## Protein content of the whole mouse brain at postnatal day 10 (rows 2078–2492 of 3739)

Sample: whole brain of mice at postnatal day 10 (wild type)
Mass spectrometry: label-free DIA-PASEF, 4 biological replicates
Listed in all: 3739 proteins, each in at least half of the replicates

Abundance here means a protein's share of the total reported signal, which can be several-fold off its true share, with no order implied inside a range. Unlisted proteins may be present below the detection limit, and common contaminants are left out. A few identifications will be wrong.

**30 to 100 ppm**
Abhd16a (Phosphatidylserine lipase ABHD16A)
Acp2 (Lysosomal acid phosphatase)
Acsf3 (Malonate--CoA ligase ACSF3, mitochondrial)
Actn2 (Alpha-actinin-2)
Adck1 (AarF domain-containing protein kinase 1)
Adsl (Adenylosuccinate lyase)
Agfg2 (Arf-GAP domain and FG repeat-containing protein 2)
Ahi1 (Jouberin)
Akt3 (RAC-gamma serine/threonine-protein kinase)
Ampd2 (AMP deaminase 2)
Ankfy1 (Rabankyrin-5)
Anxa11 (Annexin A11)
Apeh (Acylamino-acid-releasing enzyme)
Appl2 (DCC-interacting protein 13-beta)
Arf4 (ADP-ribosylation factor 4)
Arfip2 (Arfaptin-2)
Arhgap26 (Rho GTPase-activating protein 26)
Arhgap35 (Rho GTPase-activating protein 35)
Arhgdib (Rho GDP-dissociation inhibitor 2)
Arl15 (ADP-ribosylation factor-like protein 15)
Armc6 (Armadillo repeat-containing protein 6)
Atp13a1 (Endoplasmic reticulum transmembrane helix translocase)
Atp6ap1 (V-type proton ATPase subunit S1)
Atxn2l (Ataxin-2-like protein)
Bag4 (BAG family molecular chaperone regulator 4)
Bcr (Breakpoint cluster region protein)
Bpnt2 (Golgi-resident adenosine 3',5'-bisphosphate 3'-phosphatase)
Bub3 (Mitotic checkpoint protein BUB3)
C3 (Complement C3)
Ccdc22 (Coiled-coil domain-containing protein 22)
Ccdc6 (Coiled-coil domain-containing protein 6)
Cd9 (CD9 antigen)
Cdv3 (Protein CDV3)
Cenpv (Centromere protein V)
Cetn2 (Centrin-2)
Cherp (Calcium homeostasis endoplasmic reticulum protein)
Chordc1 (Cysteine and histidine-rich domain-containing protein 1)
Clasp1 (CLIP-associating protein 1)
Clint1 (Clathrin interactor 1)
Clmn (Calmin)
Clvs1 (Clavesin-1)
Cmpk2 (UMP-CMP kinase 2, mitochondrial)
Cnksr2 (Connector enhancer of kinase suppressor of ras 2)
Cnn3 (Calponin-3)
Cntnap2 (Contactin-associated protein-like 2)
Cpne4 (Copine-4)
Crbn (Protein cereblon)
Crot (Peroxisomal carnitine O-octanoyltransferase)
Crtc1 (CREB-regulated transcription coactivator 1)
Cul4b (Cullin-4B)
Ddhd1 (Phospholipase DDHD1)
Dek (Protein DEK)
Dgke (Diacylglycerol kinase epsilon)
Dgkq (Diacylglycerol kinase theta)
Dgkz (Diacylglycerol kinase zeta)
Dlgap1 (Disks large-associated protein 1)
Dnajb1 (DnaJ homolog subfamily B member 1)
Dock4 (Dedicator of cytokinesis protein 4)
Drap1 (Dr1-associated corepressor)
Dst (Dystonin)
Dtd2 (D-aminoacyl-tRNA deacylase 2)
Eif2b1 (Translation initiation factor eIF2B subunit alpha)
Eif3g (Eukaryotic translation initiation factor 3 subunit G)
Eif3i (Eukaryotic translation initiation factor 3 subunit I)
Eml1 (Echinoderm microtubule-associated protein-like 1)
Eps15 (Epidermal growth factor receptor substrate 15)
Exoc2 (Exocyst complex component 2)
Exoc5 (Exocyst complex component 5)
Exoc6b (Exocyst complex component 6B)
Faah (Fatty-acid amide hydrolase 1)
Fah (Fumarylacetoacetase)
Fam120c (Constitutive coactivator of PPAR-gamma-like protein 2)
Fn3krp (Ketosamine-3-kinase)
Fnbp1 (Formin-binding protein 1)
Gabbr2 (Gamma-aminobutyric acid type B receptor subunit 2)
Gapvd1 (GTPase-activating protein and VPS9 domain-containing protein 1)
Gda (Guanine deaminase)
Gfus (GDP-L-fucose synthase)
Ggt7 (Glutathione hydrolase 7)
Gid8 (Glucose-induced degradation protein 8 homolog)
Gmppb (Mannose-1-phosphate guanylyltransferase catalytic subunit beta)
Haghl (Hydroxyacylglutathione hydrolase-like protein)
Hap1 (Huntingtin-associated protein 1)
Hapln1 (Hyaluronan and proteoglycan link protein 1)
Hccs (Holocytochrome c-type synthase)
Hcfc1 (Host cell factor 1)
Hddc2 (5'-deoxynucleotidase HDDC2)
Hmgb2 (High mobility group protein B2)
Hsdl2 (Hydroxysteroid dehydrogenase-like protein 2)
Htra2 (Serine protease HTRA2, mitochondrial)
Igf2bp1 (Insulin-like growth factor 2 mRNA-binding protein 1)
Impdh2 (Inosine-5'-monophosphate dehydrogenase 2)
Iqsec2 (IQ motif and SEC7 domain-containing protein 2)
Iqsec3 (IQ motif and SEC7 domain-containing protein 3)
Isca1 (Iron-sulfur cluster assembly 1 homolog, mitochondrial)
Isoc1 (Isochorismatase domain-containing protein 1)
Isoc2a (Isochorismatase domain-containing protein 2A)
Itm2b (Integral membrane protein 2B)
Jpt1 (Jupiter microtubule associated homolog 1)
Kcnc3 (Voltage-gated potassium channel KCNC3)
Kcnq2 (Potassium voltage-gated channel subfamily KQT member 2)
Khdrbs1 (KH domain-containing, RNA-binding, signal transduction-associated protein 1)
Kpna1 (Importin subunit alpha-5)
Ksr1 (Kinase suppressor of Ras 1)
L2hgdh (L-2-hydroxyglutarate dehydrogenase, mitochondrial)
Lactb (Serine beta-lactamase-like protein LACTB, mitochondrial)
Lamtor1 (Ragulator complex protein LAMTOR1)
Lars2 (Probable leucine--tRNA ligase, mitochondrial)
Lclat1 (Lysocardiolipin acyltransferase 1)
Lsm12 (Protein LSM12)
Mcam (Cell surface glycoprotein MUC18)
Mfn2 (Mitofusin-2)
Mical3 ([F-actin]-monooxygenase MICAL3)
Mink1 (Misshapen-like kinase 1)
Mllt11 (Protein AF1q)
Mmut (Methylmalonyl-CoA mutase, mitochondrial)
Mrpl58 (Large ribosomal subunit protein mL62)
Mrps27 (Small ribosomal subunit protein mS27)
Mrps9 (Small ribosomal subunit protein uS9m)
Mtap (S-methyl-5'-thioadenosine phosphorylase)
Mtx2 (Metaxin-2)
Myg1 (MYG1 exonuclease)
Myo6 (Unconventional myosin-VI)
Nae1 (NEDD8-activating enzyme E1 regulatory subunit)
Ndel1 (Nuclear distribution protein nudE-like 1)
Ndufa6 (NADH dehydrogenase [ubiquinone] 1 alpha subcomplex subunit 6)
Necab2 (N-terminal EF-hand calcium-binding protein 2)
Nectin1 (Nectin-1)
Nes (Nestin)
Nlgn2 (Neuroligin-2)
Nme3 (Nucleoside diphosphate kinase 3)
Nploc4 (Nuclear protein localization protein 4 homolog)
Nptx1 (Neuronal pentraxin-1)
Nrbp1 (Nuclear receptor-binding protein)
Nrxn2 (Neurexin-2)
Ntrk2 (BDNF/NT-3 growth factors receptor)
Nudcd2 (NudC domain-containing protein 2)
Nudcd3 (NudC domain-containing protein 3)
Ociad2 (OCIA domain-containing protein 2)
Ocrl (Inositol polyphosphate 5-phosphatase OCRL)
Osbpl2 (Oxysterol-binding protein-related protein 2)
Pak3 (Serine/threonine-protein kinase PAK 3)
Pcyox1 (Prenylcysteine oxidase 1)
Pdcd10 (Programmed cell death protein 10)
Pde1a (Dual specificity calcium/calmodulin-dependent 3',5'-cyclic nucleotide phosphodiesterase 1A)
Pde6d (Retinal rod rhodopsin-sensitive cGMP 3',5'-cyclic phosphodiesterase subunit delta)
Pdk3 ([Pyruvate dehydrogenase (acetyl-transferring)] kinase isozyme 3, mitochondrial)
Pdpk1 (3-phosphoinositide-dependent protein kinase 1)
Pdxdc1 (Pyridoxal-dependent decarboxylase domain-containing protein 1)
Phpt1 (14 kDa phosphohistidine phosphatase)
Pip4k2c (Phosphatidylinositol 5-phosphate 4-kinase type-2 gamma)
Pitpnb (Phosphatidylinositol transfer protein beta isoform)
Pitpnm2 (Membrane-associated phosphatidylinositol transfer protein 2)
Pitrm1 (Presequence protease, mitochondrial)
Plxnd1 (Plexin-D1)
Ppfia2 (Liprin-alpha-2)
Ppm1g (Protein phosphatase 1G)
Ppp1r12a (Protein phosphatase 1 regulatory subunit 12A)
Ppp6c (Serine/threonine-protein phosphatase 6 catalytic subunit)
Pptc7 (Protein phosphatase PTC7 homolog)
Prex1 (Phosphatidylinositol 3,4,5-trisphosphate-dependent Rac exchanger 1 protein)
Prpf31 (U4/U6 small nuclear ribonucleoprotein Prp31)
Prpf8 (Pre-mRNA-processing-splicing factor 8)
Prps2 (Ribose-phosphate pyrophosphokinase 2)
Prrc1 (Protein PRRC1)
Psme3 (Proteasome activator complex subunit 3)
Pten (Phosphatidylinositol 3,4,5-trisphosphate 3-phosphatase and dual-specificity protein phosphatase PTEN)
Ptk2 (Focal adhesion kinase 1)
Ptpre (Receptor-type tyrosine-protein phosphatase epsilon)
Ptrhd1 (Putative peptidyl-tRNA hydrolase PTRHD1)
Rab39b (Ras-related protein Rab-39B)
Rab3gap1 (Rab3 GTPase-activating protein catalytic subunit)
Rabgap1l (Rab GTPase-activating protein 1-like)
Ranbp2 (E3 SUMO-protein ligase RanBP2)
Rap1gap2 (Rap1 GTPase-activating protein 2)
Rapgef2 (Rap guanine nucleotide exchange factor 2)
Rbfox2/Rbfox1 (RNA binding protein fox-1 homolog 2)
Rbm3 (RNA-binding protein 3)
Rcc2 (Protein RCC2)
Reep1 (Receptor expression-enhancing protein 1)
Rhot2 (Mitochondrial Rho GTPase 2)
Ric8a (Chaperone Ric-8A)
RO60 (RNA-binding protein Ro60)
Robo1 (Roundabout homolog 1)
Rragc (Ras-related GTP-binding protein C)
Sarnp (SAP domain-containing ribonucleoprotein)
Sdhaf2 (Succinate dehydrogenase assembly factor 2, mitochondrial)
Sec11c (Signal peptidase complex catalytic subunit SEC11C)
Selenom (Selenoprotein M)
Serpina1d (Alpha-1-antitrypsin 1-4)
Serpine2 (Glia-derived nexin)
Sf3a3 (Splicing factor 3A subunit 3)
Sh3kbp1 (SH3 domain-containing kinase-binding protein 1)
Shmt2 (Serine hydroxymethyltransferase, mitochondrial)
Sik3 (Serine/threonine-protein kinase SIK3)
Sipa1l1 (Signal-induced proliferation-associated 1-like protein 1)
Skic8 (Superkiller complex protein 8)
Slc16a1 (Monocarboxylate transporter 1)
Slc27a1 (Long-chain fatty acid transport protein 1)
Slc2a13 (Proton myo-inositol cotransporter)
Slc6a7 (Sodium-dependent proline transporter)
Smpd3 (Sphingomyelin phosphodiesterase 3)
Snap29 (Synaptosomal-associated protein 29)
Snx32 (Sorting nexin-32)
Snx5 (Sorting nexin-5)
Sorcs2 (VPS10 domain-containing receptor SorCS2)
Sort1 (Sortilin)
Spag9 (C-Jun-amino-terminal kinase-interacting protein 4)
Srgap1 (SLIT-ROBO Rho GTPase-activating protein 1)
Srp54 (Signal recognition particle subunit SRP54)
Ssrp1 (FACT complex subunit SSRP1)
Stk25 (Serine/threonine-protein kinase 25)
Stt3a (Dolichyl-diphosphooligosaccharide--protein glycosyltransferase subunit STT3A)
Stxbp6 (Syntaxin-binding protein 6)
Sugp2 (SURP and G-patch domain-containing protein 2)
Syt11 (Synaptotagmin-11)
Taco1 (Translational activator of cytochrome c oxidase 1)
Tbc1d10b (TBC1 domain family member 10B)
Tbcd (Tubulin-specific chaperone D)
Tbrg4 (FAST kinase domain-containing protein 4)
Tcp11l1 (T-complex protein 11-like protein 1)
Tdrkh (Tudor and KH domain-containing protein)
Thtpa (Thiamine-triphosphatase)
Tial1 (Nucleolysin TIAR)
Tiam2 (Rho guanine nucleotide exchange factor TIAM2)
Timm22 (Mitochondrial import inner membrane translocase subunit Tim22)
Timm23 (Mitochondrial import inner membrane translocase subunit Tim23)
Tiprl (TIP41-like protein)
Tmed9 (Transmembrane emp24 domain-containing protein 9)
Tmod1 (Tropomodulin-1)
Tmx3 (Protein disulfide-isomerase TMX3)
Tnik (Traf2 and NCK-interacting protein kinase)
Tnpo2 (Transportin-2)
Tnpo3 (Transportin-3)
Tomm34 (Mitochondrial import receptor subunit TOM34)
Tpbg (Trophoblast glycoprotein)
Ttpal (Alpha-tocopherol transfer protein-like)
Txndc9 (Thioredoxin domain-containing protein 9)
Txnrd2 (Thioredoxin reductase 2, mitochondrial)
Uba6 (Ubiquitin-like modifier-activating enzyme 6)
Ube2h (Ubiquitin-conjugating enzyme E2 H)
Ubr3 (E3 ubiquitin-protein ligase UBR3)
Ubr4 (E3 ubiquitin-protein ligase UBR4)
Uchl5 (Ubiquitin carboxyl-terminal hydrolase isozyme L5)
Ufl1 (E3 UFM1-protein ligase 1)
Uggt1 (UDP-glucose:glycoprotein glucosyltransferase 1)
Unc13a (Protein unc-13 homolog A)
Usp12 (Ubiquitin carboxyl-terminal hydrolase 12)
Usp47 (Ubiquitin carboxyl-terminal hydrolase 47)
Vps11 (Vacuolar protein sorting-associated protein 11 homolog)
Vps52 (Vacuolar protein sorting-associated protein 52 homolog)
Vwa8 (von Willebrand factor A domain-containing protein 8)
Washc4 (WASH complex subunit 4)
Wasl (Actin nucleation-promoting factor WASL)
Zmpste24 (CAAX prenyl protease 1 homolog)

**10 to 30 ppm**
Abcf1 (ATP-binding cassette sub-family F member 1)
Ablim1 (Actin-binding LIM protein 1)
Acadsb (Short/branched chain specific acyl-CoA dehydrogenase, mitochondrial)
Acadvl (Very long-chain specific acyl-CoA dehydrogenase, mitochondrial)
Acot11 (Acyl-coenzyme A thioesterase 11)
Ago2 (Protein argonaute-2)
Agrn (Agrin)
Akr1e2 (1,5-anhydro-D-fructose reductase)
Alad (Delta-aminolevulinic acid dehydratase)
Aldh4a1 (Delta-1-pyrroline-5-carboxylate dehydrogenase, mitochondrial)
Ampd3 (AMP deaminase 3)
Ankrd63 (Ankyrin repeat domain-containing protein 63)
Ap3s2 (AP-3 complex subunit sigma-2)
Arl6ip1 (ADP-ribosylation factor-like protein 6-interacting protein 1)
Armc8 (Armadillo repeat-containing protein 8)
Arvcf (Splicing regulator ARVCF)
Atg2b (Autophagy-related protein 2 homolog B)
Atg4b (Cysteine protease ATG4B)
Atp6ap2 (Renin receptor)
Bckdha (2-oxoisovalerate dehydrogenase subunit alpha, mitochondrial)
Blvrb (Flavin reductase (NADPH))
Brinp1 (BMP/retinoic acid-inducible neural-specific protein 1)
Btbd17 (BTB/POZ domain-containing protein 17)
Cc2d1a (Coiled-coil and C2 domain-containing protein 1A)
Chid1 (Chitinase domain-containing protein 1)
Chmp7 (Charged multivesicular body protein 7)
Ciapin1 (Anamorsin)
Clcn3 (H(+)/Cl(-) exchange transporter 3)
Clybl (Citramalyl-CoA lyase, mitochondrial)
Cnot1 (CCR4-NOT transcription complex subunit 1)
Col1a1 (Collagen alpha-1(I) chain)
Cops9 (COP9 signalosome complex subunit 9)
Cpox (Oxygen-dependent coproporphyrinogen-III oxidase, mitochondrial)
Cpt1a (Carnitine O-palmitoyltransferase 1, liver isoform)
Crat (Carnitine O-acetyltransferase)
Crybb1 (Beta-crystallin B1)
Cryzl1 (Quinone oxidoreductase-like protein 1)
Cryzl2 (Quinone oxidoreductase-like protein 2)
Csnk2a2 (Casein kinase II subunit alpha')
Ctps1 (CTP synthase 1)
Cyp51a1 (Lanosterol 14-alpha demethylase)
Czib (CXXC motif containing zinc binding protein)
Ddc (Aromatic-L-amino-acid decarboxylase)
Ddx19a (ATP-dependent RNA helicase DDX19A)
Ddx46 (Probable ATP-dependent RNA helicase DDX46)
Dgkb (Diacylglycerol kinase beta)
Dnajc7 (DnaJ homolog subfamily C member 7)
Dtna (Dystrobrevin alpha)
Dusp15 (Dual specificity protein phosphatase 15)
Edc4 (Enhancer of mRNA-decapping protein 4)
Eef1e1 (Eukaryotic translation elongation factor 1 epsilon-1)
Efl1 (Elongation factor-like GTPase 1)
Emc3 (ER membrane protein complex subunit 3)
Emc4 (ER membrane protein complex subunit 4)
Emc8 (ER membrane protein complex subunit 8)
Exoc7 (Exocyst complex component 7)
Fads2 (Acyl-CoA 6-desaturase)
FAM120A (Constitutive coactivator of PPAR-gamma-like protein 1)
Fbxo22 (F-box only protein 22)
Flna (Filamin-A)
Gbe1 (1,4-alpha-glucan-branching enzyme)
Gcn1 (Stalled ribosome sensor GCN1)
Gde1 (Glycerophosphodiester phosphodiesterase 1)
Glyr1 (Cytokine-like nuclear factor N-PAC)
Gmppa (Mannose-1-phosphate guanylyltransferase regulatory subunit alpha)
Gnpda2 (Glucosamine-6-phosphate deaminase 2)
Gpcpd1 (Glycerophosphocholine phosphodiesterase GPCPD1)
Gramd1b (Protein Aster-B)
Gucy1a1 (Guanylate cyclase soluble subunit alpha-1)
Guk1 (Guanylate kinase)
Hbs1l (HBS1-like protein)
Hdac6 (Protein deacetylase HDAC6)
Hectd3 (E3 ubiquitin-protein ligase HECTD3)
Hint3 (Adenosine 5'-monophosphoramidase HINT3)
Hnmt (Histamine N-methyltransferase)
Ighg2b (Immunoglobulin heavy constant gamma 2B)
Iglon5 (IgLON family member 5)
Inpp5a (Inositol polyphosphate-5-phosphatase A)
Kbtbd11 (Kelch repeat and BTB domain-containing protein 11)
Kctd8 (BTB/POZ domain-containing protein KCTD8)
Kpna6 (Importin subunit alpha-7)
Ktn1 (Kinectin)
Lnpep (Leucyl-cystinyl aminopeptidase)
Lpcat4 (Lysophospholipid acyltransferase LPCAT4)
Magoh/Magohb (Protein mago nashi homolog)
Manf (Mesencephalic astrocyte-derived neurotrophic factor)
Mapk8ip3 (C-Jun-amino-terminal kinase-interacting protein 3)
Mapk9 (Mitogen-activated protein kinase 9)
Me2 (NAD-dependent malic enzyme, mitochondrial)
Micu1 (Calcium uptake protein 1, mitochondrial)
Mpp3 (MAGUK p55 subfamily member 3)
Mri1 (Methylthioribose-1-phosphate isomerase)
Mrtfb (Myocardin-related transcription factor B)
Msi2 (RNA-binding protein Musashi homolog 2)
Mvb12b (Multivesicular body subunit 12B)
Myo1b (Unconventional myosin-Ib)
Naa50 (N-alpha-acetyltransferase 50)
Nebl (LIM zinc-binding domain-containing Nebulette)
Nudt4 (Diphosphoinositol polyphosphate phosphohydrolase 2)
Numa1 (Nuclear mitotic apparatus protein 1)
Ogfr (Opioid growth factor receptor)
Oscp1 (Protein OSCP1)
Ostf1 (Osteoclast-stimulating factor 1)
Pacs2 (Phosphofurin acidic cluster sorting protein 2)
Paip1 (Polyadenylate-binding protein-interacting protein 1)
Papss1 (Bifunctional 3'-phosphoadenosine 5'-phosphosulfate synthase 1)
Pgam5 (Serine/threonine-protein phosphatase PGAM5, mitochondrial)
Pgap1 (GPI inositol-deacylase)
Pigu (GPI-anchor transamidase component PIGU)
Pik3c3 (Phosphatidylinositol 3-kinase catalytic subunit type 3)
Plcl1 (Inactive phospholipase C-like protein 1)
Plcl2 (Inactive phospholipase C-like protein 2)
Ppp6r2 (Serine/threonine-protein phosphatase 6 regulatory subunit 2)
Ppt1 (Palmitoyl-protein thioesterase 1)
Prkaa2 (5'-AMP-activated protein kinase catalytic subunit alpha-2)
Prkab2 (5'-AMP-activated protein kinase subunit beta-2)
Prkar1b (cAMP-dependent protein kinase type I-beta regulatory subunit)
Ptprg (Receptor-type tyrosine-protein phosphatase gamma)
Ptprn (Receptor-type tyrosine-protein phosphatase-like N)
Rab11fip2 (Rab11 family-interacting protein 2)
Rab11fip5 (Rab11 family-interacting protein 5)
Rab12 (Ras-related protein Rab-12)
Rab9a (Ras-related protein Rab-9A)
Rnps1 (RNA-binding protein with serine-rich domain 1)
Rps12 (Small ribosomal subunit protein eS12)
Sdhc (Succinate dehydrogenase cytochrome b560 subunit, mitochondrial)
Selenbp1 (Methanethiol oxidase)
Serpina3k (Serine protease inhibitor A3K)
Sez6l2 (Seizure 6-like protein 2)
Sf3a1 (Splicing factor 3A subunit 1)
Sgsm1 (Small G protein signaling modulator 1)
Slc25a51 (Mitochondrial nicotinamide adenine dinucleotide transporter SLC25A51)
Slc39a10 (Zinc transporter ZIP10)
Srrm2 (Serine/arginine repetitive matrix protein 2)
Srsf5 (Serine/arginine-rich splicing factor 5)
Strbp (Spermatid perinuclear RNA-binding protein)
Thnsl1 (Threonine synthase-like 1)
Thsd7a (Thrombospondin type-1 domain-containing protein 7A)
Thumpd1 (THUMP domain-containing protein 1)
Tmem132a (Transmembrane protein 132A)
Tmem263 (Transmembrane protein 263)
Tp53bp1 (TP53-binding protein 1)
Tpm2 (Tropomyosin beta chain)
Traf3 (TNF receptor-associated factor 3)
Trappc2 (Trafficking protein particle complex subunit 2)
Trip12 (E3 ubiquitin-protein ligase TRIP12)
Ttc7b (Tetratricopeptide repeat protein 7B)
Tubg1 (Tubulin gamma-1 chain)
Ube2d1 (Ubiquitin-conjugating enzyme E2 D1)
Ube2v2 (Ubiquitin-conjugating enzyme E2 variant 2)
Ubqln4 (Ubiquilin-4)
Ubxn4 (UBX domain-containing protein 4)
Usp15 (Ubiquitin carboxyl-terminal hydrolase 15)
Usp4 (Ubiquitin carboxyl-terminal hydrolase 4)
Vcpip1 (Deubiquitinating protein VCPIP1)
Vps36 (Vacuolar protein-sorting-associated protein 36)
Vps50 (Syndetin)
Xpot (Exportin-T)
Yars2 (Tyrosine--tRNA ligase, mitochondrial)
Zc3h15 (Zinc finger CCCH domain-containing protein 15)